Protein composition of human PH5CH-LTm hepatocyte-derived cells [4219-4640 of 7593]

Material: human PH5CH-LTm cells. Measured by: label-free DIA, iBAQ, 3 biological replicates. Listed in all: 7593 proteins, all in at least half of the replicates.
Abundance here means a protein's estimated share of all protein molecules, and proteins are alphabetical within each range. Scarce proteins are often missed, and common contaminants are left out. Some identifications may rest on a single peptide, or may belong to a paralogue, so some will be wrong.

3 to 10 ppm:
ABCB4 (Phosphatidylcholine translocator ABCB4); ABCC1 (Multidrug resistance-associated protein 1); ABHD16A (Phosphatidylserine lipase ABHD16A); ABLIM1 (Actin-binding LIM protein 1); ACAP2 (Arf-GAP with coiled-coil, ANK repeat and PH domain-containing protein 2); ADGRE5 (Adhesion G protein-coupled receptor E5); AFTPH (Aftiphilin); AHR (Aryl hydrocarbon receptor); AKAP12 (A-kinase anchor protein 12); AKR7A3 (Aldo-keto reductase family 7 member A3); AKT2 (RAC-beta serine/threonine-protein kinase); ALAD (Delta-aminolevulinic acid dehydratase); ANAPC1 (Anaphase-promoting complex subunit 1); ANAPC5 (Anaphase-promoting complex subunit 5); ANKLE2 (Ankyrin repeat and LEM domain-containing protein 2); ANKRD17 (Ankyrin repeat domain-containing protein 17); ANKZF1 (tRNA endonuclease ANKZF1); AP3D1 (AP-3 complex subunit delta-1).
AP3S2 (AP-3 complex subunit sigma-2); AP4S1 (AP-4 complex subunit sigma-1); APOBEC3C (DNA dC->dU-editing enzyme APOBEC-3C); APP (Amyloid-beta precursor protein); ARFGEF1 (Brefeldin A-inhibited guanine nucleotide-exchange protein 1); ARG1 (Arginase-1); ARHGAP12 (Rho GTPase-activating protein 12); ARID1A (AT-rich interactive domain-containing protein 1A); ARMT1 (Damage-control phosphatase ARMT1); ARRB1 (Beta-arrestin-1); ARV1 (Protein ARV1); ASF1A (Histone chaperone ASF1A); ASL (Argininosuccinate lyase); ATE1 (Arginyl-tRNA--protein transferase 1); ATG9A (Autophagy-related protein 9A); ATP11B (Phospholipid-transporting ATPase IF); BABAM1 (BRISC and BRCA1-A complex member 1); BAG5 (BAG family molecular chaperone regulator 5).
BBS1 (BBSome complex member BBS1); BCAR3 (Breast cancer anti-estrogen resistance protein 3); BCAT2 (Branched-chain-amino-acid aminotransferase, mitochondrial); BCKDK (Branched-chain alpha-ketoacid dehydrogenase kinase); BCS1L (Mitochondrial chaperone BCS1); BIRC5 (Baculoviral IAP repeat-containing protein 5); BOD1 (Biorientation of chromosomes in cell division protein 1); BOD1L1 (Biorientation of chromosomes in cell division protein 1-like 1); BRD8 (Bromodomain-containing protein 8); BTAF1 (TATA-binding protein-associated factor 172); BUB1 (Mitotic checkpoint serine/threonine-protein kinase BUB1); C12orf57 (Protein C10); C15orf40 (UPF0235 protein C15orf40); C17orf75 (Protein Njmu-R1); C1GALT1 (Glycoprotein-N-acetylgalactosamine 3-beta-galactosyltransferase 1); C1orf174 (UPF0688 protein C1orf174); C1orf43 (Protein C1orf43); C1QTNF3 (Complement C1q tumor necrosis factor-related protein 3).
CAAP1 (Caspase activity and apoptosis inhibitor 1); CAMSAP2 (Calmodulin-regulated spectrin-associated protein 2); CAPN7 (Calpain-7); CASK (Peripheral plasma membrane protein CASK); CASP1 (Caspase-1); CASP6 (Caspase-6); CBLL1 (E3 ubiquitin-protein ligase Hakai); CCDC102A (Coiled-coil domain-containing protein 102A); CCDC80 (Coiled-coil domain-containing protein 80); CCNA2 (Cyclin-A2); CD58 (Lymphocyte function-associated antigen 3); CDC40 (Pre-mRNA-processing factor 17); CDC42EP3 (Cdc42 effector protein 3); CDCA7L (Cell division cycle-associated 7-like protein); CDK17 (Cyclin-dependent kinase 17); CDK8 (Cyclin-dependent kinase 8); CDKN2AIPNL (CDKN2AIP N-terminal-like protein); CEMIP2 (Cell surface hyaluronidase CEMIP2).
CENPF (Centromere protein F); CEP131 (Centrosomal protein of 131 kDa); CEP97 (Centrosomal protein of 97 kDa); CHAC2 (Glutathione-specific gamma-glutamylcyclotransferase 2); CHCHD4 (Mitochondrial intermembrane space import and assembly protein 40); CHD1 (Chromodomain-helicase-DNA-binding protein 1); CHML (Rab proteins geranylgeranyltransferase component A 2); CHUK (Inhibitor of nuclear factor kappa-B kinase subunit alpha); CIT (Citron Rho-interacting kinase); CLASP2 (CLIP-associating protein 2); CLCN7 (H(+)/Cl(-) exchange transporter 7); CLN5 (Bis(monoacylglycero)phosphate synthase CLN5); CMTM6 (CKLF-like MARVEL transmembrane domain-containing protein 6); CNIH4 (Protein cornichon homolog 4); CNOT4 (CCR4-NOT transcription complex subunit 4); CNOT7 (CCR4-NOT transcription complex subunit 7); CNRIP1 (CB1 cannabinoid receptor-interacting protein 1); COG5 (Conserved oligomeric Golgi complex subunit 5).
COG6 (Conserved oligomeric Golgi complex subunit 6); COG7 (Conserved oligomeric Golgi complex subunit 7); COG8 (Conserved oligomeric Golgi complex subunit 8); COL6A1 (Collagen alpha-1(VI) chain); COMMD8 (COMM domain-containing protein 8); COMTD1 (Catechol O-methyltransferase domain-containing protein 1); COQ8A (Atypical kinase COQ8A, mitochondrial); COQ9 (Ubiquinone biosynthesis protein COQ9, mitochondrial); CPNE2 (Copine-2); CREBBP (CREB-binding protein); CRYZL1 (Quinone oxidoreductase-like protein 1); CTDNEP1 (CTD nuclear envelope phosphatase 1); CTIF (CBP80/20-dependent translation initiation factor); CTSS (Cathepsin S); CUX1 (Protein CASP); CXADR (Coxsackievirus and adenovirus receptor); CXorf38 (Uncharacterized protein CXorf38); CXXC1 (CXXC-type zinc finger protein 1).
CYB561D2 (Transmembrane reductase CYB561D2); CYP20A1 (Cytochrome P450 20A1); DCAF6 (DDB1- and CUL4-associated factor 6); DCP1A (mRNA-decapping enzyme 1A); DEGS1 (Sphingolipid delta(4)-desaturase DES1); DENND1A (DENN domain-containing protein 1A); DMAC1 (Distal membrane-arm assembly complex protein 1); DNAJC1 (DnaJ homolog subfamily C member 1); DPH1 (2-(3-amino-3-carboxypropyl)histidine synthase subunit 1); DPYSL4 (Dihydropyrimidinase-related protein 4); DSG2 (Desmoglein-2); DVL3 (Segment polarity protein dishevelled homolog DVL-3); EEF1AKMT4 (EEF1A lysine methyltransferase 4); EEFSEC (Selenocysteine-specific elongation factor); EFNB1 (Ephrin-B1); EHBP1L1 (EH domain-binding protein 1-like protein 1); EI24 (Etoposide-induced protein 2.4 homolog); EIF4EBP1 (Eukaryotic translation initiation factor 4E-binding protein 1).
ELMOD2 (ELMO domain-containing protein 2); ELOA (Elongin-A); EML3 (Echinoderm microtubule-associated protein-like 3); ENDOG (Endonuclease G, mitochondrial); ENG (Endoglin); ERCC1 (DNA excision repair protein ERCC-1); ERCC3 (General transcription and DNA repair factor IIH helicase/translocase subunit XPB); ERG28 (Ergosterol biosynthetic protein 28 homolog); FAM120C (Constitutive coactivator of PPAR-gamma-like protein 2); FAM210A (Protein FAM210A); FAM83H (Protein FAM83H); FANCI (Fanconi anemia group I protein); FASTKD2 (FAST kinase domain-containing protein 2, mitochondrial); FBLN7 (Fibulin-7); FBXL12 (F-box/LRR-repeat protein 12); FIGNL1 (Fidgetin-like protein 1); FLVCR1 (Choline/ethanolamine transporter FLVCR1); FMNL3 (Formin-like protein 3).
FN3K (Fructosamine-3-kinase); FOSL2 (Fos-related antigen 2); FRMD6 (FERM domain-containing protein 6); FSAF1 (40S small subunit processome assembly factor 1); FYCO1 (FYVE and coiled-coil domain-containing protein 1); FZD2 (Frizzled-2); FZD7 (Frizzled-7); GALE (UDP-glucose 4-epimerase); GBE1 (1,4-alpha-glucan-branching enzyme); GCC2 (GRIP and coiled-coil domain-containing protein 2); GCFC2 (Intron Large complex component GCFC2); GDAP1 (Ganglioside-induced differentiation-associated protein 1); GDAP2 (Ganglioside-induced differentiation-associated protein 2); GDF15 (Growth/differentiation factor 15); GEMIN7 (Gem-associated protein 7); GFER (FAD-linked sulfhydryl oxidase ALR); GIT2 (ARF GTPase-activating protein GIT2); GLA (Alpha-galactosidase A).
GLT8D1 (Glycosyltransferase 8 domain-containing protein 1); GOPC (Golgi-associated PDZ and coiled-coil motif-containing protein); GPRC5A (Retinoic acid-induced protein 3); GPX4 (Phospholipid hydroperoxide glutathione peroxidase GPX4); GRN (Progranulin); GRPEL2 (GrpE protein homolog 2, mitochondrial); GSTZ1 (Maleylacetoacetate isomerase); GTF2H5 (General transcription factor IIH subunit 5); HAUS5 (HAUS augmin-like complex subunit 5); HAUS6 (HAUS augmin-like complex subunit 6); HDAC3 (Histone deacetylase 3); HDAC7 (Histone deacetylase 7); HDHD2 (Haloacid dehalogenase-like hydrolase domain-containing protein 2); HHIP (Hedgehog-interacting protein); HIRIP3 (HIRA-interacting protein 3); HJURP (Holliday junction recognition protein); HSD17B7 (3-keto-steroid reductase/17-beta-hydroxysteroid dehydrogenase 7); HSPA1L (Heat shock 70 kDa protein 1-like).
HTRA1 (Serine protease HTRA1); ICE2 (Little elongation complex subunit 2); IFRD1 (Interferon-related developmental regulator 1); IL6ST (Interleukin-6 receptor subunit beta); INSL6 (Insulin-like peptide INSL6); INTS1 (Integrator complex subunit 1); INTS10 (Integrator complex subunit 10); INTS5 (Integrator complex subunit 5); IPO8 (Importin-8); IQGAP3 (Ras GTPase-activating-like protein IQGAP3); IRAK1 (Interleukin-1 receptor-associated kinase 1); IRF2BPL (Probable E3 ubiquitin-protein ligase IRF2BPL); IRS2 (Insulin receptor substrate 2); ITCH (E3 ubiquitin-protein ligase Itchy homolog); ITPK1 (Inositol-tetrakisphosphate 1-kinase); ITSN2 (Intersectin-2); JUNB (Transcription factor JunB); KBTBD2 (Kelch repeat and BTB domain-containing protein 2).
KCTD15 (BTB/POZ domain-containing protein KCTD15); KIF13B (Kinesin-like protein KIF13B); KIF14 (Kinesin-like protein KIF14); KLF16 (Krueppel-like factor 16); KNOP1 (Lysine-rich nucleolar protein 1); KPNA5 (Importin subunit alpha-6); LCLAT1 (Lysocardiolipin acyltransferase 1); LDLR (Low-density lipoprotein receptor); LIMD1 (LIM domain-containing protein 1); LINC02877 (Putative uncharacterized protein encoded by LINC02877); LIPA (Lysosomal acid lipase/cholesteryl ester hydrolase); LIX1L (LIX1-like protein); LNPEP (Leucyl-cystinyl aminopeptidase); LRR1 (Leucine-rich repeat protein 1); LRSAM1 (E3 ubiquitin-protein ligase LRSAM1); MAEA (E3 ubiquitin-protein transferase MAEA); MAN2A1 (Alpha-mannosidase 2); MAP4K5 (Mitogen-activated protein kinase kinase kinase kinase 5).
MCL1 (Induced myeloid leukemia cell differentiation protein Mcl-1); MEF2B (Myocyte-specific enhancer factor 2B); MEF2D (Myocyte-specific enhancer factor 2D); METTL2A (tRNA N(3)-cytidine methyltransferase METTL2A); MFN1 (Mitofusin-1); MICAL3 ([F-actin]-monooxygenase MICAL3); MICU1 (Calcium uptake protein 1, mitochondrial); MIS12 (Protein MIS12 homolog); MITD1 (MIT domain-containing protein 1); MKLN1 (Muskelin); MLH1 (DNA mismatch repair protein Mlh1); MLLT1 (Protein ENL); MMACHC (Cyanocobalamin reductase / alkylcobalamin dealkylase); MND1 (Meiotic nuclear division protein 1 homolog); MOCS3 (Adenylyltransferase and sulfurtransferase MOCS3); MPHOSPH10 (U3 small nucleolar ribonucleoprotein protein MPP10); MPP1 (55 kDa erythrocyte membrane protein); MPV17L2 (Mpv17-like protein 2).
MRPL57 (Large ribosomal subunit protein mL63); MRS2 (Magnesium transporter MRS2 homolog, mitochondrial); MRTFA (Myocardin-related transcription factor A); MSH3 (DNA mismatch repair protein Msh3); MSRB3 (Methionine-R-sulfoxide reductase B3); MSTO1 (Protein misato homolog 1); MTFR1 (Mitochondrial fission regulator 1); MTG2 (Mitochondrial ribosome-associated GTPase 2); MTMR2 (Phosphatidylinositol-3,5-bisphosphate 3-phosphatase MTMR2); MTRR (Methionine synthase reductase); MYO9B (Unconventional myosin-IXb); NAA20 (N-alpha-acetyltransferase 20); NAB2 (NGFI-A-binding protein 2); NAF1 (H/ACA ribonucleoprotein complex non-core subunit NAF1); NARS2 (Asparaginyl-tRNA synthetase); NAV1 (Neuron navigator 1); NDRG1 (Protein NDRG1); NFKBIB (NF-kappa-B inhibitor beta).
NFKBIE (NF-kappa-B inhibitor epsilon); NIPSNAP3A (Protein NipSnap homolog 3A); NIT1 (Deaminated glutathione amidase); NME6 (Nucleoside diphosphate kinase 6); NMT2 (Glycylpeptide N-tetradecanoyltransferase 2); NOP9 (Nucleolar protein 9); NPC1 (NPC intracellular cholesterol transporter 1); NRP1 (Neuropilin-1); NSMCE4A (Non-structural maintenance of chromosomes element 4 homolog A); ODR4 (Protein odr-4 homolog); OPA3 (Optic atrophy 3 protein); ORC1 (Origin recognition complex subunit 1); ORC5 (Origin recognition complex subunit 5); ORMDL3 (ORM1-like protein 3); OSBPL11 (Oxysterol-binding protein-related protein 11); OSBPL3 (Oxysterol-binding protein-related protein 3); P3H4 (Endoplasmic reticulum protein SC65); PACC1 (Proton-activated chloride channel).
PARL (Presenilin-associated rhomboid-like protein, mitochondrial); PARP12 (Protein mono-ADP-ribosyltransferase PARP12); PARP4 (Protein mono-ADP-ribosyltransferase PARP4); PATL1 (Protein PAT1 homolog 1); PBRM1 (Protein polybromo-1); PCBP3 (Poly(rC)-binding protein 3); PDGFRB (Platelet-derived growth factor receptor beta); PDZD11 (PDZ domain-containing protein 11); PFKFB3 (6-phosphofructo-2-kinase/fructose-2,6-bisphosphatase 3); PIAS4 (E3 SUMO-protein ligase PIAS4); PIGS (GPI-anchor transamidase component PIGS); PIK3C2A (Phosphatidylinositol 4-phosphate 3-kinase C2 domain-containing subunit alpha); PKP3 (Plakophilin-3); PLSCR3 (Phospholipid scramblase 3); POGLUT2 (Protein O-glucosyltransferase 2); POLR3A (DNA-directed RNA polymerase III subunit RPC1); POLR3D (DNA-directed RNA polymerase III subunit RPC4); PPIL2 (RING-type E3 ubiquitin-protein ligase PPIL2).
PPL (Periplakin); PPP1R21 (Protein phosphatase 1 regulatory subunit 21); PPP1R9B (Neurabin-2); PPP4R3A (Serine/threonine-protein phosphatase 4 regulatory subunit 3A); PROSER2 (Proline and serine-rich protein 2); PRTFDC1 (Phosphoribosyltransferase domain-containing protein 1); PSME4 (Proteasome activator complex subunit 4); PUM2 (Pumilio homolog 2); QRSL1 (Glutamyl-tRNA(Gln) amidotransferase subunit A, mitochondrial); QSOX2 (Sulfhydryl oxidase 2); RAB24 (Ras-related protein Rab-24); RAB33B (Ras-related protein Rab-33B); RAC3 (Ras-related C3 botulinum toxin substrate 3); RANBP10 (Ran-binding protein 10); RASA3 (Ras GTPase-activating protein 3); RASSF8 (Ras association domain-containing protein 8); RBCK1 (RanBP-type and C3HC4-type zinc finger-containing protein 1); RBM33 (RNA-binding protein 33).
REEP6 (Receptor expression-enhancing protein 6); RFT1 (Man(5)GlcNAc(2)-PP-dolichol translocation protein RFT1); RFTN1 (Raftlin); RHPN2 (Rhophilin-2); RIPK2 (Receptor-interacting serine/threonine-protein kinase 2); RLIG1 (RNA ligase 1); RNF113A (E3 ubiquitin-protein ligase RNF113A); RNF214 (RING finger protein 214); RPF1 (Ribosome production factor 1); RPP14 (Ribonuclease P protein subunit p14); RPS6KB1 (Ribosomal protein S6 kinase beta-1); RPS6KB2 (Ribosomal protein S6 kinase beta-2); RRM2B (Ribonucleoside-diphosphate reductase subunit M2 B); RSBN1L (Lysine-specific demethylase RSBN1L); RSF1 (Remodeling and spacing factor 1); RXRA (Retinoic acid receptor RXR-alpha); RXRB (Retinoic acid receptor RXR-beta); SDC2 (Syndecan-2).
SDHAF2 (Succinate dehydrogenase assembly factor 2, mitochondrial); SELENOF (Selenoprotein F); SERPINE2 (Glia-derived nexin); SFSWAP (Splicing factor, suppressor of white-apricot homolog); SGF29 (SAGA-associated factor 29); SGSH (N-sulphoglucosamine sulphohydrolase); SHFL (Shiftless antiviral inhibitor of ribosomal frameshifting protein); SIGMAR1 (Sigma non-opioid intracellular receptor 1); SKA2 (Spindle and kinetochore-associated protein 2); SKIC3 (Superkiller complex protein 3); SLC12A4 (Solute carrier family 12 member 4); SLC25A15 (Mitochondrial ornithine transporter 1); SLC25A33 (Solute carrier family 25 member 33); SLC33A1 (Acetyl-coenzyme A transporter 1); SLC38A1 (Sodium-coupled neutral amino acid symporter 1); SLC4A2 (Anion exchange protein 2); SLC7A6 (Y+L amino acid transporter 2); SLC7A6OS (Probable RNA polymerase II nuclear localization protein SLC7A6OS).
SMC5 (Structural maintenance of chromosomes protein 5); SMG8 (Nonsense-mediated mRNA decay factor SMG8); SMYD5 (Protein-lysine N-trimethyltransferase SMYD5); SOX17 (Transcription factor SOX-17); SPAST (Spastin); SPINDOC (Spindlin interactor and repressor of chromatin-binding protein); STAG1 (Cohesin subunit SA-1); STAMBPL1 (AMSH-like protease); STARD13 (StAR-related lipid transfer protein 13); STRBP (Spermatid perinuclear RNA-binding protein); STX3 (Syntaxin-3); SUMF1 (Formylglycine-generating enzyme); SUOX (Sulfite oxidase, mitochondrial); SYDE1 (Rho GTPase-activating protein SYDE1); SYNJ1 (Synaptojanin-1); TAPBPL (Tapasin-related protein); TBC1D10A (TBC1 domain family member 10A); TBC1D23 (TBC1 domain family member 23).
TBC1D24 (TBC1 domain family member 24); TBL1X (F-box-like/WD repeat-containing protein TBL1X); TCEAL1 (Transcription elongation factor A protein-like 1); TCF12 (Transcription factor 12); TFAP2A (Transcription factor AP-2-alpha); TFCP2 (Alpha-globin transcription factor CP2); TLE5 (TLE family member 5); TMEM128 (Transmembrane protein 128); TMEM169 (Transmembrane protein 169); TMEM237 (Transmembrane protein 237); TMX4 (Thioredoxin-related transmembrane protein 4); TNFAIP2 (Tumor necrosis factor alpha-induced protein 2); TNFRSF10B (Tumor necrosis factor receptor superfamily member 10B); TNPO2 (Transportin-2); TOM1L1 (TOM1-like protein 1); TPP1 (Tripeptidyl-peptidase 1); TRADD (Tumor necrosis factor receptor type 1-associated DEATH domain protein); TRAPPC8 (Trafficking protein particle complex subunit 8).
TRIM24 (Transcription intermediary factor 1-alpha); TRIM33 (E3 ubiquitin-protein ligase TRIM33); TRIM41 (E3 ubiquitin-protein ligase TRIM41); TRIM47 (E3 ubiquitin-protein ligase TRIM47); TRIO (Triple functional domain protein); TRIP4 (Activating signal cointegrator 1); TRNAU1AP (tRNA selenocysteine 1-associated protein 1); TRUB2 (Pseudouridylate synthase TRUB2, mitochondrial); TTF2 (Transcription termination factor 2); TTI1 (TELO2-interacting protein 1 homolog); TTPAL (Alpha-tocopherol transfer protein-like); TUBAL3 (Tubulin alpha chain-like 3); TUBB2B (Tubulin beta-2B chain); TYW5 (tRNA wybutosine-synthesizing protein 5); UBXN6 (UBX domain-containing protein 6); UEVLD (Ubiquitin-conjugating enzyme E2 variant 3); UPF2 (Regulator of nonsense transcripts 2); USP24 (Ubiquitin carboxyl-terminal hydrolase 24).
UVRAG (UV radiation resistance-associated gene protein); VAMP4 (Vesicle-associated membrane protein 4); VAMP5 (Vesicle-associated membrane protein 5); VMA22 (Vacuolar ATPase assembly protein VMA22); VPS26C (Vacuolar protein sorting-associated protein 26C); VPS52 (Vacuolar protein sorting-associated protein 52 homolog); VPS53 (Vacuolar protein sorting-associated protein 53 homolog); WASF1 (Actin-binding protein WASF1); WASHC3 (WASH complex subunit 3); WASHC4 (WASH complex subunit 4); WDR76 (WD repeat-containing protein 76); XRN1 (5'-3' exoribonuclease 1); XXYLT1 (Xyloside xylosyltransferase 1); YIF1B (Protein YIF1B); YPEL5 (Protein yippee-like 5); ZC2HC1A (Zinc finger C2HC domain-containing protein 1A); ZC3H4 (Zinc finger CCCH domain-containing protein 4); ZC3HAV1L (Zinc finger CCCH-type antiviral protein 1-like).
ZFAND1 (AN1-type zinc finger protein 1); ZFAND6 (AN1-type zinc finger protein 6); ZFP36L1 (mRNA decay activator protein ZFP36L1); ZMYM3 (Zinc finger MYM-type protein 3); ZNF24 (Zinc finger protein 24); ZNF330 (Zinc finger protein 330); ZNHIT6 (Box C/D snoRNA protein 1); ZNRF2 (E3 ubiquitin-protein ligase ZNRF2).